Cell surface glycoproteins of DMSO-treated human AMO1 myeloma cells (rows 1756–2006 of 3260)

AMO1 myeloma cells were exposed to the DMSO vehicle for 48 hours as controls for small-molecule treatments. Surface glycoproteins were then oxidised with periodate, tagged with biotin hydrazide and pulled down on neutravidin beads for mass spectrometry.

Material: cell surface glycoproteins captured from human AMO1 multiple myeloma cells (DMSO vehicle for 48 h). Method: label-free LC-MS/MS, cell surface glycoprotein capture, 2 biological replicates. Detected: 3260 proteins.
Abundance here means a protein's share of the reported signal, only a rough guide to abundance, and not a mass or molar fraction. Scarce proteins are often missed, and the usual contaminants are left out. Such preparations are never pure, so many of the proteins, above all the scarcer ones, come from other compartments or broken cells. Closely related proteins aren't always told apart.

| gene | protein id | share (ppm) | found in | annotated in |
| --- | --- | --- | --- | --- |
| JAGN1 | Q8N5M9 | 32 | 1/2 | endoplasmic reticulum |
| CISD3 | P0C7P0 | 32 | 2/2 | mitochondrion |
| SEC24C | P53992 | 32 | 2/2 | cytoplasmic vesicle and copii-coated vesicle membrane |
| SLC20A1 | Q8WUM9 | 32 | 2/2 | cell membrane |
| CYP20A1 | Q6UW02 | 32 | 2/2 | membrane |
| TLN1 | Q9Y490 | 32 | 2/2 | cell projection and ruffle membrane |
| NOP14 | P78316 | 32 | 2/2 | nucleus and nucleolus |
| ATAD1 | Q8NBU5 | 32 | 2/2 | mitochondrion and peroxisome |
| COG7 | P83436 | 32 | 2/2 | Golgi |
| TCAF2 | A6NFQ2 | 32 | 2/2 | cell membrane |
| SARM1 | Q6SZW1 | 32 | 2/2 | cytoplasm and cell projection |
| PSME2 | Q9UL46 | 31 | 2/2 |  |
| GK/GK3 | P32189 | 31 | 2/2 | mitochondrion and nucleus |
| SPNS1 | Q9H2V7 | 31 | 2/2 | lysosome and mitochondrion |
| LRRC47 | Q8N1G4 | 31 | 2/2 |  |
| UQCC1 | Q9NVA1 | 31 | 2/2 | mitochondrion and cytoplasmic vesicle |
| PACS1 | Q6VY07 | 31 | 2/2 | Golgi |
| CNOT7 | Q9UIV1 | 31 | 2/2 | nucleus and cytoplasm |
| PTBP3 | O95758 | 31 | 2/2 |  |
| NGLY1 | Q96IV0 | 31 | 2/2 | cytoplasm |
| RIC8A | Q9NPQ8 | 31 | 2/2 | cytoplasm and cell cortex |
| NCAPG2 | Q86XI2 | 31 | 2/2 | nucleus |
| SIL1 | Q9H173 | 31 | 2/2 | endoplasmic reticulum |
| MRPL4 | Q9BYD3 | 31 | 2/2 | mitochondrion |
| TMEM43 | Q9BTV4 | 31 | 2/2 | endoplasmic reticulum and nucleus |
| AAAS | Q9NRG9 | 31 | 2/2 | nucleus and nuclear pore complex |
| MYO9B | Q13459 | 31 | 2/2 | cytoplasm and cell cortex |
| CARM1 | Q86X55 | 31 | 2/2 | nucleus and cytoplasm |
| HSD17B7 | P56937 | 31 | 2/2 | endoplasmic reticulum |
| INHBE | P58166 | 31 | 2/2 | secreted |
| DTYMK | P23919 | 31 | 2/2 |  |
| ZNF281 | Q9Y2X9 | 31 | 2/2 | nucleus |
| MTFP1 | Q9UDX5 | 31 | 2/2 | mitochondrion |
| BABAM1 | Q9NWV8 | 31 | 2/2 | cytoplasm and nucleus |
| NOL8 | Q76FK4 | 31 | 2/2 | nucleus and nucleolus |
| AP3S1 | Q92572 | 31 | 2/2 | Golgi and cytoplasmic vesicle membrane |
| MDC1 | Q14676 | 31 | 2/2 | nucleus and chromosome |
| PPIB | P23284 | 30 | 2/2 | virion and endoplasmic reticulum |
| PSMA4 | P25789 | 30 | 2/2 | cytoplasm and nucleus |
| HSD17B8 | Q92506 | 30 | 2/2 | mitochondrion |
| RNF40 | O75150 | 30 | 1/2 | nucleus |
| POLDIP3 | Q9BY77 | 30 | 2/2 | nucleus and cytoplasm |
| PRP4K | Q13523 | 30 | 2/2 | nucleus and chromosome |
| MRPL28 | Q13084 | 30 | 2/2 | mitochondrion |
| PRSS21 | Q9Y6M0 | 30 | 2/2 | cell membrane |
| ERAL1 | O75616 | 30 | 2/2 | mitochondrion |
| HLA-E | P13747 | 30 | 2/2 | cell membrane and Golgi |
| COMMD2 | Q86X83 | 30 | 2/2 | cytoplasm |
| AGPS | O00116 | 30 | 1/2 | peroxisome |
| TPI1 | P60174 | 30 | 2/2 | cytoplasm |
| NDUFAF7 | Q7L592 | 30 | 1/2 | mitochondrion |
| CDIPT | O14735 | 30 | 2/2 | endoplasmic reticulum and cell membrane |
| GPATCH4 | Q5T3I0 | 30 | 2/2 |  |
| SCO1 | O75880 | 30 | 2/2 | mitochondrion |
| ACP2 | P11117 | 30 | 2/2 | lysosome |
| POLD2 | P49005 | 30 | 1/2 | nucleus |
| ZNG1B/ZNG1A/ZNG1E/… | Q8IUF1 | 30 | 2/2 | nucleus |
| ARFGEF1 | Q9Y6D6 | 30 | 2/2 | cytoplasm and perinuclear region |
| EIF2B5 | Q13144 | 30 | 2/2 | cytoplasm and cytosol |
| IL17RA | Q96F46 | 30 | 2/2 | cell membrane and secreted |
| SRSF6 | Q13247 | 30 | 1/2 | nucleus |
| KRAS | P01116 | 30 | 2/2 | cell membrane and endomembrane system |
| BCLAF1 | Q9NYF8 | 30 | 2/2 | cytoplasm and nucleus |
| ARPC1B | O15143 | 30 | 1/2 | cytoplasm and cytoskeleton |
| USP10 | Q14694 | 30 | 2/2 | cytoplasm and nucleus |
| MED1 | Q15648 | 30 | 2/2 | nucleus |
| NACA | E9PAV3 | 30 | 2/2 | cytoplasm and nucleus |
| SMC6 | Q96SB8 | 30 | 2/2 | nucleus and chromosome |
| ATP2B1 | P20020 | 30 | 2/2 | cell membrane and basolateral cell membrane |
| DHX37 | Q8IY37 | 30 | 2/2 | nucleus and nucleolus |
| LTN1 | O94822 | 30 | 2/2 | cytoplasm and cytosol |
| MRPL58 | Q14197 | 30 | 2/2 | mitochondrion |
| GYS1 | P13807 | 30 | 1/2 |  |
| SLC25A40 | Q8TBP6 | 30 | 2/2 | mitochondrion |
| DCC | P43146 | 30 | 2/2 | membrane |
| STAT2 | P52630 | 29 | 2/2 | cytoplasm and nucleus |
| PACC1 | Q9H813 | 29 | 2/2 | cell membrane |
| WDR43 | Q15061 | 29 | 2/2 | nucleus and nucleolus |
| KPNA1 | P52294 | 29 | 2/2 | cytoplasm and nucleus |
| WDR37 | Q9Y2I8 | 29 | 2/2 | cytoplasm and nucleus |
| LMBRD2 | Q68DH5 | 29 | 2/2 | cell membrane |
| NDUFB11 | Q9NX14 | 29 | 2/2 | mitochondrion |
| MED23 | Q9ULK4 | 29 | 2/2 | nucleus |
| RPTOR | Q8N122 | 29 | 2/2 | lysosome and cytoplasm |
| MTA1 | Q13330 | 29 | 2/2 | nucleus and cytoplasm |
| MRPL44 | Q9H9J2 | 29 | 2/2 | mitochondrion |
| NTPCR | Q9BSD7 | 29 | 2/2 |  |
| ABCC5 | O15440 | 29 | 2/2 | basolateral cell membrane and Golgi |
| PTPRJ | Q12913 | 29 | 2/2 | cell membrane and cell projection |
| CTSC | P53634 | 29 | 2/2 | lysosome |
| EMC4 | Q5J8M3 | 29 | 2/2 | endoplasmic reticulum |
| EED | O75530 | 29 | 2/2 | nucleus and chromosome |
| PAAF1 | Q9BRP4 | 29 | 2/2 |  |
| RDH14 | Q9HBH5 | 29 | 2/2 |  |
| PPM1F | P49593 | 29 | 2/2 |  |
| C1orf159 | Q96HA4 | 29 | 1/2 | membrane |
| INTS2 | Q9H0H0 | 29 | 2/2 | nucleus and cytoplasm |
| AGPAT3 | Q9NRZ7 | 29 | 2/2 | endoplasmic reticulum and nucleus |
| ACY1 | Q03154 | 29 | 1/2 | cytoplasm |
| IL2RG | P31785 | 29 | 2/2 | cell membrane and cell surface |
| TBCD | Q9BTW9 | 29 | 2/2 | cell junction and tight junction |
| PIGU | Q9H490 | 29 | 2/2 | endoplasmic reticulum |
| CNN2 | Q99439 | 29 | 1/2 |  |
| SLC25A42 | Q86VD7 | 29 | 2/2 | mitochondrion |
| CHD8 | Q9HCK8 | 28 | 2/2 | nucleus |
| RUSF1 | Q96GQ5 | 28 | 2/2 | membrane |
| ARMT1 | Q9H993 | 28 | 2/2 |  |
| ANKRD28 | O15084 | 28 | 2/2 | nucleus and nucleoplasm |
| NDUFB6 | O95139 | 28 | 2/2 | mitochondrion |
| PRPF4 | O43172 | 28 | 2/2 | nucleus |
| LRRFIP1 | Q32MZ4 | 28 | 2/2 | nucleus and cytoplasm |
| ELP3 | Q9H9T3 | 28 | 2/2 | cytoplasm and nucleus |
| ZNF574 | Q6ZN55 | 28 | 1/2 | nucleus |
| NOC4L | Q9BVI4 | 28 | 2/2 | nucleus and nucleolus |
| MGST3 | O14880 | 28 | 2/2 | mitochondrion |
| COPS4 | Q9BT78 | 28 | 2/2 | cytoplasm and nucleus |
| ALDH4A1 | P30038 | 28 | 2/2 | mitochondrion |
| NEK9 | Q8TD19 | 28 | 2/2 | cytoplasm and nucleus |
| FHOD1 | Q9Y613 | 28 | 2/2 | cytoplasm and cytoskeleton |
| ARMC6 | Q6NXE6 | 28 | 2/2 |  |
| CHRM3 | P20309 | 28 | 2/2 | cell membrane and postsynaptic cell membrane |
| MANEA | Q5SRI9 | 28 | 2/2 | Golgi |
| UBE3C | Q15386 | 28 | 2/2 |  |
| C2CD5 | Q86YS7 | 28 | 2/2 | cytoplasmic vesicle membrane and cytoplasm |
| TIPRL | O75663 | 28 | 1/2 | cytoplasm |
| EXOC1 | Q9NV70 | 28 | 2/2 | midbody and midbody ring |
| BIRC6 | Q9NR09 | 28 | 2/2 | Golgi and endosome |
| TGOLN2 | O43493 | 28 | 2/2 | cell membrane and Golgi |
| NEK7 | Q8TDX7 | 28 | 2/2 | nucleus and cytoplasm |
| MRPL30 | Q8TCC3 | 28 | 2/2 | mitochondrion |
| CENPV | Q7Z7K6 | 28 | 2/2 | chromosome and centromere |
| XPO4 | Q9C0E2 | 28 | 2/2 | cytoplasm and nucleus |
| SCAMP1 | O15126 | 28 | 2/2 | Golgi and recycling endosome membrane |
| EMB | Q6PCB8 | 28 | 2/2 | cell membrane and synapse |
| ACSF3 | Q4G176 | 28 | 2/2 | mitochondrion |
| PFN1 | P07737 | 28 | 2/2 | cytoplasm and cytoskeleton |
| SCRIB | Q14160 | 28 | 2/2 | cell membrane and cell junction |
| GPX7 | Q96SL4 | 28 | 2/2 | secreted |
| COG2 | Q14746 | 27 | 2/2 | Golgi |
| PPM1L | Q5SGD2 | 27 | 2/2 | membrane |
| GMDS | O60547 | 27 | 2/2 |  |
| SYPL1 | Q16563 | 27 | 2/2 | cytoplasmic vesicle membrane and melanosome |
| AUH | Q13825 | 27 | 1/2 | mitochondrion |
| MRPS18B | Q9Y676 | 27 | 2/2 | mitochondrion |
| NME2 | P22392 | 27 | 2/2 | cytoplasm and cell projection |
| MRPL24 | Q96A35 | 27 | 2/2 | mitochondrion |
| SLU7 | O95391 | 27 | 2/2 | nucleus and cytoplasm |
| TMEM138 | Q9NPI0 | 27 | 2/2 | vacuole and cell projection |
| DARS2 | Q6PI48 | 27 | 2/2 | mitochondrion |
| STEAP3 | Q658P3 | 27 | 2/2 | endosome membrane |
| TRADD | Q15628 | 27 | 2/2 | nucleus and cytoplasm |
| OGA | O60502 | 27 | 2/2 | nucleus and cytoplasm |
| MRPL39 | Q9NYK5 | 27 | 2/2 | mitochondrion |
| ITPR3 | Q14573 | 27 | 2/2 | endoplasmic reticulum and cytoplasmic vesicle |
| NCAM2 | O15394 | 27 | 2/2 | cell membrane |
| RHOT2 | Q8IXI1 | 27 | 2/2 | mitochondrion |
| DHFR | P00374 | 27 | 2/2 | mitochondrion and cytoplasm |
| ATP6AP1 | Q15904 | 27 | 2/2 | endoplasmic reticulum and cytoplasmic vesicle |
| KIF22 | Q14807 | 27 | 2/2 | nucleus and cytoplasm |
| ANKH | Q9HCJ1 | 27 | 2/2 | cell membrane |
| PDLIM1 | O00151 | 27 | 1/2 | cytoplasm and cytoskeleton |
| ARID3B | Q8IVW6 | 27 | 2/2 | nucleus |
| UFM1 | P61960 | 27 | 1/2 | nucleus and cytoplasm |
| MT-ND5 | P03915 | 26 | 2/2 | mitochondrion |
| AP3S2 | P59780 | 26 | 2/2 | Golgi and cytoplasmic vesicle membrane |
| UTP4 | Q969X6 | 26 | 2/2 | nucleus and nucleolus |
| COPZ1 | P61923 | 26 | 2/2 | cytoplasm and Golgi |
| UTP14A | Q9BVJ6 | 26 | 2/2 | nucleus and nucleolus |
| KIAA2013 | Q8IYS2 | 26 | 2/2 | membrane |
| SNX18 | Q96RF0 | 26 | 2/2 | endomembrane system and endosome membrane |
| PEX3 | P56589 | 26 | 2/2 | peroxisome |
| CARMIL2 | Q6F5E8 | 26 | 2/2 | cytoplasm and cytoskeleton |
| EWSR1 | Q01844 | 26 | 2/2 | nucleus and cytoplasm |
| YBEY | P58557 | 26 | 1/2 | nucleus |
| GFM1 | Q96RP9 | 26 | 2/2 | mitochondrion |
| GYG1 | P46976 | 26 | 1/2 | cytoplasm and nucleus |
| GPS1 | Q13098 | 26 | 1/2 | cytoplasm and nucleus |
| FIBP | O43427 | 26 | 2/2 | nucleus and endomembrane system |
| ACSS1 | Q9NUB1 | 26 | 2/2 | mitochondrion |
| TMX2 | Q9Y320 | 26 | 2/2 | endoplasmic reticulum and mitochondrion |
| ASMTL | O95671 | 26 | 1/2 |  |
| PSMD7 | P51665 | 26 | 2/2 |  |
| TLE3 | Q04726 | 26 | 2/2 | nucleus |
| PRDX4 | Q13162 | 26 | 2/2 | cytoplasm and endoplasmic reticulum |
| SLC16A7 | O60669 | 26 | 2/2 | cell membrane and basolateral cell membrane |
| ZNF217 | O75362 | 26 | 2/2 | nucleus |
| AP1B1 | Q10567 | 26 | 2/2 | Golgi and cytoplasmic vesicle |
| MED16 | Q9Y2X0 | 26 | 2/2 | nucleus |
| WAPL | Q7Z5K2 | 26 | 2/2 | nucleus and chromosome |
| GBA1 | P04062 | 26 | 2/2 | lysosome |
| SNRNP40 | Q96DI7 | 25 | 2/2 | nucleus |
| DNAJC7 | Q99615 | 25 | 2/2 | cytoplasm and nucleus |
| AKAP9 | Q99996 | 25 | 2/2 | Golgi and cytoplasm |
| RPS28 | P62857 | 25 | 2/2 | cytoplasm and cytosol |
| LDLRAP1 | Q5SW96 | 25 | 2/2 | cytoplasm |
| ARID3A | Q99856 | 25 | 2/2 | nucleus and cytoplasm |
| RIOK3 | O14730 | 25 | 2/2 | cytoplasm |
| RBM17 | Q96I25 | 25 | 2/2 | nucleus |
| TM7SF3 | Q9NS93 | 25 | 1/2 | cell membrane |
| EXOSC3 | Q9NQT5 | 25 | 1/2 | cytoplasm and nucleus |
| WDR82 | Q6UXN9 | 25 | 2/2 | nucleus and chromosome |
| AARSD1 | Q9BTE6 | 25 | 1/2 | cytoplasm |
| IRAK1 | P51617 | 25 | 2/2 | cytoplasm and nucleus |
| RAB7A | P51149 | 25 | 2/2 | cytoplasmic vesicle and phagosome membrane |
| SNRPB2 | P08579 | 25 | 2/2 | nucleus |
| EMC8 | O43402 | 25 | 2/2 | endoplasmic reticulum |
| GALNT6 | Q8NCL4 | 25 | 2/2 | Golgi |
| ADAM15 | Q13444 | 25 | 2/2 | endomembrane system and cell junction |
| EIF4B | P23588 | 25 | 2/2 |  |
| LANCL1 | O43813 | 25 | 2/2 | cytoplasm and cell membrane |
| KTN1 | Q86UP2 | 25 | 2/2 | endoplasmic reticulum |
| EMC3 | Q9P0I2 | 25 | 2/2 | endoplasmic reticulum |
| ABCB7 | O75027 | 25 | 2/2 | mitochondrion |
| ETF1 | P62495 | 25 | 2/2 | cytoplasm |
| ELP1 | O95163 | 25 | 2/2 | cytoplasm and nucleus |
| VCPIP1 | Q96JH7 | 25 | 1/2 | nucleus and cytoplasm |
| EIF2A | Q9BY44 | 25 | 2/2 |  |
| INIP | Q9NRY2 | 25 | 1/2 | nucleus |
| PCMTD1 | Q96MG8 | 25 | 2/2 | cytoplasm and membrane |
| ILVBL | A1L0T0 | 24 | 2/2 | endoplasmic reticulum |
| UBLCP1 | Q8WVY7 | 24 | 2/2 | nucleus |
| CMSS1 | Q9BQ75 | 24 | 1/2 |  |
| ECHDC1 | Q9NTX5 | 24 | 2/2 | cytoplasm and cytosol |
| PTPN2 | P17706 | 24 | 2/2 | endoplasmic reticulum and nucleus |
| IGBP1 | P78318 | 24 | 2/2 | cytoplasm |
| UAP1L1 | Q3KQV9 | 24 | 1/2 |  |
| SULT1A1/SULT1A2 | P50225 | 24 | 2/2 | cytoplasm |
| AACS | Q86V21 | 24 | 1/2 | cytoplasm and cytosol |
| CAPZB | P47756 | 24 | 2/2 | cytoplasm and cytoskeleton |
| CCDC127 | Q96BQ5 | 24 | 1/2 |  |
| AK2 | P54819 | 24 | 2/2 | mitochondrion |
| MRPL50 | Q8N5N7 | 24 | 2/2 | mitochondrion |
| CYFIP1 | Q7L576 | 24 | 2/2 | cytoplasm and perinuclear region |
| PPHLN1 | Q8NEY8 | 24 | 2/2 | nucleus and cytoplasm |
| TTI2 | Q6NXR4 | 24 | 2/2 |  |
| NOSIP | Q9Y314 | 24 | 1/2 | cytoplasm and nucleus |
| SESN2 | P58004 | 24 | 2/2 | cytoplasm |
| GPR180 | Q86V85 | 24 | 2/2 | membrane |
| GBE1 | Q04446 | 24 | 2/2 |  |
| SEMA4D | Q92854 | 24 | 1/2 | cell membrane |
| GPI | P06744 | 24 | 2/2 | cytoplasm and secreted |
| WDR3 | Q9UNX4 | 24 | 2/2 | nucleus and nucleolus |
| SYVN1 | Q86TM6 | 24 | 2/2 | endoplasmic reticulum |
| CLTB | P09497 | 24 | 2/2 | cytoplasmic vesicle membrane and membrane |
| SDHB | P21912 | 24 | 2/2 | mitochondrion |
| NHERF1 | O14745 | 24 | 2/2 | cytoplasm and apical cell membrane |
| INTS6 | Q9UL03 | 24 | 2/2 | nucleus and chromosome |
| CPSF6 | Q16630 | 24 | 2/2 | nucleus and nucleoplasm |
| ABCD1 | P33897 | 24 | 2/2 | peroxisome and mitochondrion |
| WNK1 | Q9H4A3 | 24 | 2/2 | cytoplasm and nucleus |
| MRPS10 | P82664 | 24 | 2/2 | mitochondrion |